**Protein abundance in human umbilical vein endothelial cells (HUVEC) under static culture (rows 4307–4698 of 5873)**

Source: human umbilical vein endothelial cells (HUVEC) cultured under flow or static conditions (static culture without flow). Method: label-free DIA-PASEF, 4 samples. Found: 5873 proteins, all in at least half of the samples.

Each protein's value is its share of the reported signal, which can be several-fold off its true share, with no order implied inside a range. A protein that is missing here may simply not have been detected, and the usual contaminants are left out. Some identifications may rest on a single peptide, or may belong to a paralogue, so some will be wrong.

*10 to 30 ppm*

| Gene name | Protein id | Protein name |
| --- | --- | --- |
| AATF | Q9NY61 | Protein AATF |
| ABCB10 | Q9NRK6 | ATP-binding cassette sub-family B member 10, mitochondrial |
| ABCD1 | P33897 | ATP-binding cassette sub-family D member 1 |
| ABHD16A | O95870 | Phosphatidylserine lipase ABHD16A |
| ACAD8 | Q9UKU7 | Isobutyryl-CoA dehydrogenase, mitochondrial |
| ACADSB | P45954 | Short/branched chain specific acyl-CoA dehydrogenase, mitochondrial |
| ACYP2 | P14621 | Acylphosphatase-2 |
| ADAMTS7 | Q9UKP4 | A disintegrin and metalloproteinase with thrombospondin motifs 7 |
| AFAP1L1 | Q8TED9 | Actin filament-associated protein 1-like 1 |
| AFG2A | Q8NB90 | ATPase family gene 2 protein homolog A |
| AGO1 | Q9UL18 | Protein argonaute-1 |
| AHCTF1 | Q8WYP5 | Protein ELYS |
| AKAP1 | Q92667 | A-kinase anchor protein 1, mitochondrial |
| AKT3 | Q9Y243 | RAC-gamma serine/threonine-protein kinase |
| ALG6 | Q9Y672 | Dolichyl pyrophosphate Man9GlcNAc2 alpha-1,3-glucosyltransferase |
| ALKBH5 | Q6P6C2 | RNA demethylase ALKBH5 |
| ANAPC1 | Q9H1A4 | Anaphase-promoting complex subunit 1 |
| ANAPC7 | Q9UJX3 | Anaphase-promoting complex subunit 7 |
| ANKHD1 | Q8IWZ3 | Ankyrin repeat and KH domain-containing protein 1 |
| ANKRD52 | Q8NB46 | Serine/threonine-protein phosphatase 6 regulatory ankyrin repeat subunit C |
| ANKZF1 | Q9H8Y5 | tRNA endonuclease ANKZF1 |
| APBB2 | Q92870 | Amyloid beta precursor protein binding family B member 2 |
| APOOL | Q6UXV4 | MICOS complex subunit MIC27 |
| ARHGAP12 | Q8IWW6 | Rho GTPase-activating protein 12 |
| ARHGEF17 | Q96PE2 | Rho guanine nucleotide exchange factor 17 |
| ARIH2 | O95376 | E3 ubiquitin-protein ligase ARIH2 |
| ARMC9 | Q7Z3E5 | LisH domain-containing protein ARMC9 |
| ARMCX2 | Q7L311 | Armadillo repeat-containing X-linked protein 2 |
| ASAP1 | Q9ULH1 | Arf-GAP with SH3 domain, ANK repeat and PH domain-containing protein 1 |
| ASAP2 | O43150 | Arf-GAP with SH3 domain, ANK repeat and PH domain-containing protein 2 |
| ATF7IP | Q6VMQ6 | Activating transcription factor 7-interacting protein 1 |
| ATG5 | Q9H1Y0 | Autophagy protein 5 |
| ATG9A | Q7Z3C6 | Autophagy-related protein 9A |
| ATP1B1 | P05026 | Sodium/potassium-transporting ATPase subunit beta-1 |
| ATP6V0A2 | Q9Y487 | V-type proton ATPase 116 kDa subunit a 2 |
| ATXN3 | P54252 | Ataxin-3 |
| B2M | P61769 | Beta-2-microglobulin |
| B4GAT1 | O43505 | Beta-1,4-glucuronyltransferase 1 |
| BACE2 | Q9Y5Z0 | Beta-secretase 2 |
| BAD | Q92934 | Bcl2-associated agonist of cell death |
| BAZ1A | Q9NRL2 | Bromodomain adjacent to zinc finger domain protein 1A |
| BBLN | Q9BUW7 | Bublin coiled-coil protein |
| BORCS7 | Q96B45 | BLOC-1-related complex subunit 7 |
| BPHL | Q86WA6 | Serine hydrolase BPHL |
| BUD13 | Q9BRD0 | BUD13 homolog |
| C11orf54 | Q9H0W9 | Ester hydrolase C11orf54 |
| C19orf47 | Q8N9M1 | Uncharacterized protein C19orf47 |
| C3orf38 | Q5JPI3 | Uncharacterized protein C3orf38 |
| C4A/C4B | P0C0L4 | Complement C4-A |
| C5orf22 | Q49AR2 | UPF0489 protein C5orf22 |
| C9orf78 | Q9NZ63 | Splicing factor C9orf78 |
| CACHD1 | Q5VU97 | VWFA and cache domain-containing protein 1 |
| CADM3 | Q8N126 | Cell adhesion molecule 3 |
| CAMK1 | Q14012 | Calcium/calmodulin-dependent protein kinase type 1 |
| CANT1 | Q8WVQ1 | Soluble calcium-activated nucleotidase 1 |
| CASK | O14936 | Peripheral plasma membrane protein CASK |
| CASP10 | Q92851 | Caspase-10 |
| CCDC137 | Q6PK04 | Coiled-coil domain-containing protein 137 |
| CCDC90B | Q9GZT6 | Coiled-coil domain-containing protein 90B, mitochondrial |
| CD46 | P15529 | Membrane cofactor protein |
| CD58 | P19256 | Lymphocyte function-associated antigen 3 |
| CDC27 | P30260 | Cell division cycle protein 27 homolog |
| CDC42EP2 | O14613 | Cdc42 effector protein 2 |
| CDK2AP1 | O14519 | Cyclin-dependent kinase 2-associated protein 1 |
| CDKAL1 | Q5VV42 | Threonylcarbamoyladenosine tRNA methylthiotransferase |
| CDKN1A | P38936 | Cyclin-dependent kinase inhibitor 1 |
| CENPV | Q7Z7K6 | Centromere protein V |
| CETN3 | O15182 | Centrin-3 |
| CFAP58 | Q5T655 | Cilia- and flagella-associated protein 58 |
| CHCHD1 | Q96BP2 | Small ribosomal subunit protein mS37 |
| CHD1 | O14646 | Chromodomain-helicase-DNA-binding protein 1 |
| CHMP5 | Q9NZZ3 | Charged multivesicular body protein 5 |
| CIAO2A | Q9H5X1 | Cytosolic iron-sulfur assembly component 2A |
| CKS2 | P33552 | Cyclin-dependent kinases regulatory subunit 2 |
| CLK2 | P49760 | Dual specificity protein kinase CLK2 |
| CLP1 | Q92989 | Polyribonucleotide 5'-hydroxyl-kinase Clp1 |
| CNEP1R1 | Q8N9A8 | Nuclear envelope phosphatase-regulatory subunit 1 |
| CNOT10 | Q9H9A5 | CCR4-NOT transcription complex subunit 10 |
| CNPY3 | Q9BT09 | Protein canopy homolog 3 |
| CNTNAP3 | Q9BZ76 | Contactin-associated protein-like 3 |
| COA7 | Q96BR5 | Cytochrome c oxidase assembly factor 7 |
| COL1A1 | P02452 | Collagen alpha-1(I) chain |
| COL4A1 | P02462 | Collagen alpha-1(IV) chain |
| COMMD8 | Q9NX08 | COMM domain-containing protein 8 |
| CPTP | Q5TA50 | Ceramide-1-phosphate transfer protein |
| CRIM1 | Q9NZV1 | Cysteine-rich motor neuron 1 protein |
| CRLF3 | Q8IUI8 | Cytokine receptor-like factor 3 |
| CRYBG1 | Q9Y4K1 | Beta/gamma crystallin domain-containing protein 1 |
| CTDNEP1 | O95476 | CTD nuclear envelope phosphatase 1 |
| CTNNBIP1 | Q9NSA3 | Beta-catenin-interacting protein 1 |
| CWC27 | Q6UX04 | Spliceosome-associated protein CWC27 homolog |
| CWF19L1 | Q69YN2 | CWF19-like protein 1 |
| DCAF5 | Q96JK2 | DDB1- and CUL4-associated factor 5 |
| DDX10 | Q13206 | Probable ATP-dependent RNA helicase DDX10 |
| DDX31 | Q9H8H2 | ATP-dependent DNA helicase DDX31 |
| DDX51 | Q8N8A6 | ATP-dependent RNA helicase DDX51 |
| DDX56 | Q9NY93 | Probable ATP-dependent RNA helicase DDX56 |
| DERL2 | Q9GZP9 | Derlin-2 |
| DGUOK | Q16854 | Deoxyguanosine kinase, mitochondrial |
| DHRS1 | Q96LJ7 | Dehydrogenase/reductase SDR family member 1 |
| DHX37 | Q8IY37 | Probable ATP-dependent RNA helicase DHX37 |
| DHX57 | Q6P158 | Putative ATP-dependent RNA helicase DHX57 |
| DNAJC16 | Q9Y2G8 | DnaJ homolog subfamily C member 16 |
| DNAJC5 | Q9H3Z4 | DnaJ homolog subfamily C member 5 |
| DOCK7 | Q96N67 | Dedicator of cytokinesis protein 7 |
| DPP8 | Q6V1X1 | Dipeptidyl peptidase 8 |
| DTNBP1 | Q96EV8 | Dysbindin |
| DUSP12 | Q9UNI6 | Dual specificity protein phosphatase 12 |
| DUSP6 | Q16828 | Dual specificity protein phosphatase 6 |
| DVL2 | O14641 | Segment polarity protein dishevelled homolog DVL-2 |
| EFR3A | Q14156 | Protein EFR3 homolog A |
| EGLN1 | Q9GZT9 | Egl nine homolog 1 |
| ELOC | Q15369 | Elongin-C |
| ELOVL5 | Q9NYP7 | Very long chain fatty acid elongase 5 |
| ELP1 | O95163 | Elongator complex protein 1 |
| ELP6 | Q0PNE2 | Elongator complex protein 6 |
| ENOSF1 | Q7L5Y1 | Mitochondrial enolase superfamily member 1 |
| EPS8 | Q12929 | Epidermal growth factor receptor kinase substrate 8 |
| ERCC3 | P19447 | General transcription and DNA repair factor IIH helicase/translocase subunit XPB |
| EXOSC3 | Q9NQT5 | Exosome complex component RRP40 |
| EXOSC7 | Q15024 | Exosome complex component RRP42 |
| FADD | Q13158 | FAS-associated death domain protein |
| FAF1 | Q9UNN5 | FAS-associated factor 1 |
| FAM118B | Q9BPY3 | Protein FAM118B |
| FAM120B | Q96EK7 | Constitutive coactivator of peroxisome proliferator-activated receptor gamma |
| FAM168B | A1KXE4 | Myelin-associated neurite-outgrowth inhibitor |
| FAM171A1 | Q5VUB5 | Protein FAM171A1 |
| FAM8A1 | Q9UBU6 | Protein FAM8A1 |
| FASTKD2 | Q9NYY8 | FAST kinase domain-containing protein 2, mitochondrial |
| FASTKD5 | Q7L8L6 | FAST kinase domain-containing protein 5, mitochondrial |
| FBXO7 | Q9Y3I1 | F-box only protein 7 |
| FCHO2 | Q0JRZ9 | F-BAR domain only protein 2 |
| FLAD1 | Q8NFF5 | FAD synthase |
| GAN | Q9H2C0 | Gigaxonin |
| GDAP2 | Q9NXN4 | Ganglioside-induced differentiation-associated protein 2 |
| GGA2 | Q9UJY4 | ADP-ribosylation factor-binding protein GGA2 |
| GID8 | Q9NWU2 | Glucose-induced degradation protein 8 homolog |
| GMFB | P60983 | Glia maturation factor beta |
| GNG10 | P50151 | Guanine nucleotide-binding protein G(I)/G(S)/G(O) subunit gamma-10 |
| GNL2 | Q13823 | Nucleolar GTP-binding protein 2 |
| GOLGA7 | Q7Z5G4 | Golgin subfamily A member 7 |
| GPN2 | Q9H9Y4 | GPN-loop GTPase 2 |
| GPN3 | Q9UHW5 | GPN-loop GTPase 3 |
| GPRC5A | Q8NFJ5 | Retinoic acid-induced protein 3 |
| GRAMD1A | Q96CP6 | Protein Aster-A |
| GTF3C1 | Q12789 | General transcription factor 3C polypeptide 1 |
| GULP1 | Q9UBP9 | PTB domain-containing engulfment adapter protein 1 |
| HACL1 | Q9UJ83 | 2-hydroxyacyl-CoA lyase 1 |
| HMG20A | Q9NP66 | High mobility group protein 20A |
| HMGN1 | P05114 | Non-histone chromosomal protein HMG-14 |
| HSF1 | Q00613 | Heat shock factor protein 1 |
| ID1 | P41134 | DNA-binding protein inhibitor ID-1 |
| IFI35 | P80217 | Interferon-induced 35 kDa protein |
| IGFBP2 | P18065 | Insulin-like growth factor-binding protein 2 |
| IL4I1 | Q96RQ9 | L-amino-acid oxidase |
| INTS6 | Q9UL03 | Integrator complex subunit 6 |
| INTS8 | Q75QN2 | Integrator complex subunit 8 |
| IRF2BP1 | Q8IU81 | Interferon regulatory factor 2-binding protein 1 |
| IRF2BPL | Q9H1B7 | Probable E3 ubiquitin-protein ligase IRF2BPL |
| ISCA2 | Q86U28 | Iron-sulfur cluster assembly 2 homolog, mitochondrial |
| ISOC2 | Q96AB3 | Isochorismatase domain-containing protein 2 |
| ITCH | Q96J02 | E3 ubiquitin-protein ligase Itchy homolog |
| ITPKB | P27987 | Inositol-trisphosphate 3-kinase B |
| JAG2 | Q9Y219 | Protein jagged-2 |
| KBTBD2 | Q8IY47 | Kelch repeat and BTB domain-containing protein 2 |
| KEAP1 | Q14145 | Kelch-like ECH-associated protein 1 |
| KHNYN | O15037 | Protein KHNYN |
| KLHL22 | Q53GT1 | Kelch-like protein 22 |
| KNSTRN | Q9Y448 | Small kinetochore-associated protein |
| KRI1 | Q8N9T8 | Protein KRI1 homolog |
| KYAT1 | Q16773 | Kynurenine--oxoglutarate transaminase 1 |
| LMCD1 | Q9NZU5 | LIM and cysteine-rich domains protein 1 |
| LOX | P28300 | Protein-lysine 6-oxidase |
| LPIN1 | Q14693 | Phosphatidate phosphatase LPIN1 |
| LRRC32 | Q14392 | Transforming growth factor beta activator LRRC32 |
| LSM1 | O15116 | U6 snRNA-associated Sm-like protein LSm1 |
| LYRM4 | Q9HD34 | LYR motif-containing protein 4 |
| MAGI1 | Q96QZ7 | Membrane-associated guanylate kinase, WW and PDZ domain-containing protein 1 |
| MAML2 | Q8IZL2 | Mastermind-like protein 2 |
| MARCHF5 | Q9NX47 | E3 ubiquitin-protein ligase MARCHF5 |
| MB21D2 | Q8IYB1 | Nucleotidyltransferase MB21D2 |
| MBD2 | Q9UBB5 | Methyl-CpG-binding domain protein 2 |
| MBD3 | O95983 | Methyl-CpG-binding domain protein 3 |
| MCAT | Q8IVS2 | Malonyl-CoA-acyl carrier protein transacylase, mitochondrial |
| MDN1 | Q9NU22 | Midasin |
| MEAK7 | Q6P9B6 | MTOR-associated protein MEAK7 |
| MEPCE | Q7L2J0 | 7SK snRNA methylphosphate capping enzyme |
| MFF | Q9GZY8 | Mitochondrial fission factor |
| MGARP | Q8TDB4 | Protein MGARP |
| MGST2 | Q99735 | Microsomal glutathione S-transferase 2 |
| MINDY3 | Q9H8M7 | Ubiquitin carboxyl-terminal hydrolase MINDY-3 |
| MLLT1 | Q03111 | Protein ENL |
| MNAT1 | P51948 | CDK-activating kinase assembly factor MAT1 |
| MPHOSPH6 | Q99547 | M-phase phosphoprotein 6 |
| MPP1 | Q00013 | 55 kDa erythrocyte membrane protein |
| MRFAP1 | Q9Y605 | MORF4 family-associated protein 1 |
| MRPS14 | O60783 | Small ribosomal subunit protein uS14m |
| MRPS24 | Q96EL2 | Small ribosomal subunit protein uS3m |
| MRPS34 | P82930 | Small ribosomal subunit protein mS34 |
| MTFR1L | Q9H019 | Mitochondrial fission regulator 1-like |
| MYO1G | B0I1T2 | Unconventional myosin-Ig |
| MYORG | Q6NSJ0 | Myogenesis-regulating glycosidase |
| MYRIP | Q8NFW9 | Rab effector MyRIP |
| NAA20 | P61599 | N-alpha-acetyltransferase 20 |
| NAGPA | Q9UK23 | N-acetylglucosamine-1-phosphodiester alpha-N-acetylglucosaminidase |
| NDC1 | Q9BTX1 | Nucleoporin NDC1 |
| NDE1 | Q9NXR1 | Nuclear distribution protein nudE homolog 1 |
| NDUFAF5 | Q5TEU4 | Arginine-hydroxylase NDUFAF5, mitochondrial |
| NDUFAF6 | Q330K2 | NADH dehydrogenase (ubiquinone) complex I, assembly factor 6 |
| NDUFB7 | P17568 | NADH dehydrogenase [ubiquinone] 1 beta subcomplex subunit 7 |
| NGDN | Q8NEJ9 | Neuroguidin |
| NGLY1 | Q96IV0 | Peptide-N(4)-(N-acetyl-beta-glucosaminyl)asparagine amidase |
| NIF3L1 | Q9GZT8 | NIF3-like protein 1 |
| NIPBL | Q6KC79 | Nipped-B-like protein |
| NLE1 | Q9NVX2 | Notchless protein homolog 1 |
| NMI | Q13287 | N-myc-interactor |
| NOL10 | Q9BSC4 | Nucleolar protein 10 |
| NOL3 | O60936 | Nucleolar protein 3 |
| NOL8 | Q76FK4 | Nucleolar protein 8 |
| NOP10 | Q9NPE3 | H/ACA ribonucleoprotein complex subunit 3 |
| NR2C2AP | Q86WQ0 | Nuclear receptor 2C2-associated protein |
| NSUN4 | Q96CB9 | 5-cytosine rRNA methyltransferase NSUN4 |
| NT5C2 | P49902 | Cytosolic purine 5'-nucleotidase |
| NTN4 | Q9HB63 | Netrin-4 |
| NUDT1 | P36639 | Oxidized purine nucleoside triphosphate hydrolase |
| NXT1 | Q9UKK6 | NTF2-related export protein 1 |
| ORC5 | O43913 | Origin recognition complex subunit 5 |
| OSBPL10 | Q9BXB5 | Oxysterol-binding protein-related protein 10 |
| OSBPL8 | Q9BZF1 | Oxysterol-binding protein-related protein 8 |
| OXR1 | Q8N573 | Oxidation resistance protein 1 |
| PACS1 | Q6VY07 | Phosphofurin acidic cluster sorting protein 1 |
| PACS2 | Q86VP3 | Phosphofurin acidic cluster sorting protein 2 |
| PACSIN3 | Q9UKS6 | Protein kinase C and casein kinase substrate in neurons protein 3 |
| PAM | P19021 | Peptidyl-glycine alpha-amidating monooxygenase |
| PCDH11X/PCDH11Y | Q9BZA7 | Protocadherin-11 X-linked |
| PDE2A | O00408 | cGMP-dependent 3',5'-cyclic phosphodiesterase |
| PDPK1/PDPK2P | O15530 | 3-phosphoinositide-dependent protein kinase 1 |
| PEAK1 | Q9H792 | Inactive tyrosine-protein kinase PEAK1 |
| PHAX | Q9H814 | Phosphorylated adapter RNA export protein |
| PHKB | Q93100 | Phosphorylase b kinase regulatory subunit beta |
| PHRF1 | Q9P1Y6 | PHD and RING finger domain-containing protein 1 |
| PIGBOS1 | A0A0B4J2F0 | Protein PIGBOS1 |
| PIP4K2A | P48426 | Phosphatidylinositol 5-phosphate 4-kinase type-2 alpha |
| PISD | Q9UG56 | Phosphatidylserine decarboxylase proenzyme, mitochondrial |
| PKN3 | Q6P5Z2 | Serine/threonine-protein kinase N3 |
| PLCD1 | P51178 | 1-phosphatidylinositol 4,5-bisphosphate phosphodiesterase delta-1 |
| PLSCR3 | Q9NRY6 | Phospholipid scramblase 3 |
| PNPLA2 | Q96AD5 | Patatin-like phospholipase domain-containing protein 2 |
| POLA2 | Q14181 | DNA polymerase alpha subunit B |
| POLE4 | Q9NR33 | DNA polymerase epsilon subunit 4 |
| POLR1B | Q9H9Y6 | DNA-directed RNA polymerase I subunit RPA2 |
| POLR1E | Q9GZS1 | DNA-directed RNA polymerase I subunit RPA49 |
| POLR2G | P62487 | DNA-directed RNA polymerase II subunit RPB7 |
| POLR3C | Q9BUI4 | DNA-directed RNA polymerase III subunit RPC3 |
| POMP | Q9Y244 | Proteasome maturation protein |
| PPHLN1 | Q8NEY8 | Periphilin-1 |
| PPP2R5C | Q13362 | Serine/threonine-protein phosphatase 2A 56 kDa regulatory subunit gamma isoform |
| PPP3CB | P16298 | Serine/threonine-protein phosphatase 2B catalytic subunit beta isoform |
| PPP4R2 | Q9NY27 | Serine/threonine-protein phosphatase 4 regulatory subunit 2 |
| PRCC | Q92733 | Proline-rich protein PRCC |
| PREPL | Q4J6C6 | Prolyl endopeptidase-like |
| PRKACA | P17612 | cAMP-dependent protein kinase catalytic subunit alpha |
| PRKCD | Q05655 | Protein kinase C delta type |
| PRSS29P | A6NIE9 | Putative serine protease 29 |
| PSMG4 | Q5JS54 | Proteasome assembly chaperone 4 |
| PTPMT1 | Q8WUK0 | Phosphatidylglycerophosphatase and protein-tyrosine phosphatase 1 |
| PTPN9 | P43378 | Tyrosine-protein phosphatase non-receptor type 9 |
| PTRH1 | Q86Y79 | Peptidyl-tRNA hydrolase |
| RABGAP1L | Q5R372 | Rab GTPase-activating protein 1-like |
| RANBP10 | Q6VN20 | Ran-binding protein 10 |
| RANBP6 | O60518 | Ran-binding protein 6 |
| RBCK1 | Q9BYM8 | RanBP-type and C3HC4-type zinc finger-containing protein 1 |
| RBM15B | Q8NDT2 | Putative RNA-binding protein 15B |
| REEP3 | Q6NUK4 | Receptor expression-enhancing protein 3 |
| REEP4 | Q9H6H4 | Receptor expression-enhancing protein 4 |
| RETREG2 | Q8NC44 | Reticulophagy regulator 2 |
| REXO4 | Q9GZR2 | RNA exonuclease 4 |
| RFC2 | P35250 | Replication factor C subunit 2 |
| RGS10 | O43665 | Regulator of G-protein signaling 10 |
| RICTOR | Q6R327 | Rapamycin-insensitive companion of mTOR |
| RIOK2 | Q9BVS4 | Serine/threonine-protein kinase RIO2 |
| RNF14 | Q9UBS8 | E3 ubiquitin-protein ligase RNF14 |
| RNF170 | Q96K19 | E3 ubiquitin-protein ligase RNF170 |
| RNF214 | Q8ND24 | RING finger protein 214 |
| RPF2 | Q9H7B2 | Ribosome production factor 2 homolog |
| RPS6KB1 | P23443 | Ribosomal protein S6 kinase beta-1 |
| RSF1 | Q96T23 | Remodeling and spacing factor 1 |
| RTN2 | O75298 | Reticulon-2 |
| RUFY3 | Q7L099 | Protein RUFY3 |
| RWDD1 | Q9H446 | RWD domain-containing protein 1 |
| RXRB | P28702 | Retinoic acid receptor RXR-beta |
| SAAL1 | Q96ER3 | Protein SAAL1 |
| SAMD1 | Q6SPF0 | Sterile alpha motif domain-containing protein 1 |
| SAP18 | O00422 | Histone deacetylase complex subunit SAP18 |
| SEC14L1 | Q92503 | SEC14-like protein 1 |
| SELENOM | Q8WWX9 | Selenoprotein M |
| SELENON | Q9NZV5 | Selenoprotein N |
| SELENOS | Q9BQE4 | Selenoprotein S |
| SERINC1 | Q9NRX5 | Serine incorporator 1 |
| SGTB | Q96EQ0 | Small glutamine-rich tetratricopeptide repeat-containing protein beta |
| SH3KBP1 | Q96B97 | SH3 domain-containing kinase-binding protein 1 |
| SIN3A | Q96ST3 | Paired amphipathic helix protein Sin3a |
| SLC33A1 | O00400 | Acetyl-coenzyme A transporter 1 |
| SLC35A4 | L0R6Q1 | SLC35A4 upstream open reading frame protein |
| SLC38A7 | Q9NVC3 | Sodium-coupled neutral amino acid transporter 7 |
| SLC39A14 | Q15043 | Metal cation symporter ZIP14 |
| SLX9 | Q9NSI2 | Ribosome biogenesis protein SLX9 homolog |
| SMAP2 | Q8WU79 | Stromal membrane-associated protein 2 |
| SMARCA1 | P28370 | SWI/SNF-related matrix-associated actin-dependent regulator of chromatin subfamily A member 1 |
| SMARCAD1 | Q9H4L7 | SWI/SNF-related matrix-associated actin-dependent regulator of chromatin subfamily A containing DEAD/H box 1 |
| SMARCD1 | Q96GM5 | SWI/SNF-related matrix-associated actin-dependent regulator of chromatin subfamily D member 1 |
| SMC6 | Q96SB8 | Structural maintenance of chromosomes protein 6 |
| SMG6 | Q86US8 | Telomerase-binding protein EST1A |
| SMG9 | Q9H0W8 | Nonsense-mediated mRNA decay factor SMG9 |
| SMURF2 | Q9HAU4 | E3 ubiquitin-protein ligase SMURF2 |
| SNX15 | Q9NRS6 | Sorting nexin-15 |
| SPOUT1 | Q5T280 | 28S rRNA (uridine-N(3))-methyltransferase |
| SPPL2B | Q8TCT7 | Signal peptide peptidase-like 2B |
| SPTBN2 | O15020 | Spectrin beta chain, non-erythrocytic 2 |
| SSNA1 | O43805 | Microtubule nucleation factor SSNA1 |
| STEEP1 | Q9H5V9 | STING ER exit protein |
| STK38 | Q15208 | Serine/threonine-protein kinase 38 |
| STX10 | O60499 | Syntaxin-10 |
| SUGP1 | Q8IWZ8 | SURP and G-patch domain-containing protein 1 |
| SUMF1 | Q8NBK3 | Formylglycine-generating enzyme |
| SYNRG | Q9UMZ2 | Synergin gamma |
| TACC2 | O95359 | Transforming acidic coiled-coil-containing protein 2 |
| TACSTD2 | P09758 | Tumor-associated calcium signal transducer 2 |
| TAF7 | Q15545 | Transcription initiation factor TFIID subunit 7 |
| TAF9 | Q16594 | Transcription initiation factor TFIID subunit 9 |
| TAOK3 | Q9H2K8 | Serine/threonine-protein kinase TAO3 |
| TATDN1 | Q6P1N9 | Deoxyribonuclease TATDN1 |
| TBC1D22A | Q8WUA7 | TBC1 domain family member 22A |
| TBC1D8B | Q0IIM8 | TBC1 domain family member 8B |
| TCAF1 | Q9Y4C2 | TRPM8 channel-associated factor 1 |
| TERF2 | Q15554 | Telomeric repeat-binding factor 2 |
| THTPA | Q9BU02 | Thiamine-triphosphatase |
| TIMM10 | P62072 | Mitochondrial import inner membrane translocase subunit Tim10 |
| TIMM17B | O60830 | Mitochondrial import inner membrane translocase subunit Tim17-B |
| TMEM115 | Q12893 | Transmembrane protein 115 |
| TMEM126B | Q8IUX1 | Complex I assembly factor TMEM126B, mitochondrial |
| TMEM256 | Q8N2U0 | Transmembrane protein 256 |
| TMEM41B | Q5BJD5 | Transmembrane protein 41B |
| TMEM9 | Q9P0T7 | Proton-transporting V-type ATPase complex assembly regulator TMEM9 |
| TMLHE | Q9NVH6 | Trimethyllysine dioxygenase, mitochondrial |
| TNFAIP8L3 | Q5GJ75 | Tumor necrosis factor alpha-induced protein 8-like protein 3 |
| TNFRSF10C | O14798 | Tumor necrosis factor receptor superfamily member 10C |
| TNS2 | Q63HR2 | Tensin-2 |
| TOE1 | Q96GM8 | Target of EGR1 protein 1 |
| TOMM40L | Q969M1 | Mitochondrial import receptor subunit TOM40B |
| TPRKB | Q9Y3C4 | EKC/KEOPS complex subunit TPRKB |
| TRAFD1 | O14545 | TRAF-type zinc finger domain-containing protein 1 |
| TRAPPC11 | Q7Z392 | Trafficking protein particle complex subunit 11 |
| TRIM3 | O75382 | Tripartite motif-containing protein 3 |
| TRIM33 | Q9UPN9 | E3 ubiquitin-protein ligase TRIM33 |
| TRIM38 | O00635 | E3 ubiquitin-protein ligase TRIM38 |
| TSPAN15 | O95858 | Tetraspanin-15 |
| TSTD1 | Q8NFU3 | Thiosulfate:glutathione sulfurtransferase |
| TTC13 | Q8NBP0 | Tetratricopeptide repeat protein 13 |
| TTC17 | Q96AE7 | Tetratricopeptide repeat protein 17 |
| TTC19 | Q6DKK2 | Tetratricopeptide repeat protein 19, mitochondrial |
| TTC28 | Q96AY4 | Tetratricopeptide repeat protein 28 |
| TTC4 | O95801 | Tetratricopeptide repeat protein 4 |
| TTC5 | Q8N0Z6 | Tetratricopeptide repeat protein 5 |
| TTC7B | Q86TV6 | Tetratricopeptide repeat protein 7B |
| TYK2 | P29597 | Non-receptor tyrosine-protein kinase TYK2 |
| UACA | Q9BZF9 | Uveal autoantigen with coiled-coil domains and ankyrin repeats |
| UBE2G2 | P60604 | Ubiquitin-conjugating enzyme E2 G2 |
| UBE4B | O95155 | Ubiquitin conjugation factor E4 B |
| UCKL1 | Q9NWZ5 | Uridine-cytidine kinase-like 1 |
| UPF2 | Q9HAU5 | Regulator of nonsense transcripts 2 |
| UQCC1 | Q9NVA1 | Ubiquinol-cytochrome c reductase complex assembly factor 1 |
| UQCC2 | Q9BRT2 | Ubiquinol-cytochrome c reductase complex assembly factor 2 |
| UQCRH | P07919 | Cytochrome b-c1 complex subunit 6, mitochondrial |
| UTP15 | Q8TED0 | U3 small nucleolar RNA-associated protein 15 homolog |
| UTP20 | O75691 | Small subunit processome component 20 homolog |
| UXT | Q9UBK9 | Protein UXT |
| VIPAS39 | Q9H9C1 | Spermatogenesis-defective protein 39 homolog |
| VIRMA | Q69YN4 | Protein virilizer homolog |
| VMA12 | Q8N511 | Vacuolar ATPase assembly protein VMA12 |
| VMA22 | Q96NT0 | Vacuolar ATPase assembly protein VMA22 |
| VPS37B | Q9H9H4 | Vacuolar protein sorting-associated protein 37B |
| VPS41 | P49754 | Vacuolar protein sorting-associated protein 41 homolog |
| VWA8 | A3KMH1 | von Willebrand factor A domain-containing protein 8 |
| WASF1 | Q92558 | Actin-binding protein WASF1 |
| XAB2 | Q9HCS7 | Pre-mRNA-splicing factor SYF1 |
| XIAP | P98170 | E3 ubiquitin-protein ligase XIAP |
| ZC3H7A | Q8IWR0 | Zinc finger CCCH domain-containing protein 7A |
| ZC3H7B | Q9UGR2 | Zinc finger CCCH domain-containing protein 7B |
| ZCRB1 | Q8TBF4 | Zinc finger CCHC-type and RNA-binding motif-containing protein 1 |
| ZFP91 | Q96JP5 | E3 ubiquitin-protein ligase ZFP91 |
| ZNF384 | Q8TF68 | Zinc finger protein 384 |